== Salicin ==

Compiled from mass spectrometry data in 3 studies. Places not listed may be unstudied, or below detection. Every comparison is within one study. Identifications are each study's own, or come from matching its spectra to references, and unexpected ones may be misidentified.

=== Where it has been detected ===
  urine (Homo sapiens) — 1 study
  whole plant (Oryza sativa) — 1 study
  fruit (Prunus armeniaca) — 1 study